Sus scrofa Staufen double-stranded RNA binding protein 1 (STAU1)

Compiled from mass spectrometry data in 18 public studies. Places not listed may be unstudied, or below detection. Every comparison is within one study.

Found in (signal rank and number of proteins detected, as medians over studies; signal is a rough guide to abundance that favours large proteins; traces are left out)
• oocytes: #390 of 1700 (1 study)
• skeletal muscle: #790 of 3000 (1 study)
• IPEC-J2 cells: #790 of 2000 (1 study)
• pancreatic ductal organoids: #1600 of 8300 (1 study)
• liver: #1500 of 5600 (1 study)
• anterior pituitary cells: #1700 of 6400 (1 study)
• IPEC-J2 cells (Sus scrofa with Salmonella enterica): #1100 of 2100 (1 study)
• pancreas: #2000 of 6500 (2 studies, 1600 to 2400)
• pituitary gland: #2000 of 6400 (1 study)
• left ventricle: #2000 of 5000 (1 study)
• right atrium: #2100 of 5200 (1 study)
• left atrium: #2100 of 5200 (1 study)
• endometrium: #2100 of 5100 (1 study)
• ileum: #1700 of 3300 (1 study)
• right ventricle: #2200 of 5000 (1 study)
• lung: #2300 of 4600 (1 study)
• longissimus dorsi muscle: #2500 of 5100 (1 study)
• kidney: #2200 of 3300 (1 study)
• heart left ventricle: #2300 of 3500 (1 study)
• granulosa cells: #3000 of 4300 (1 study)
• lung: #3800 of 6100 (1 study)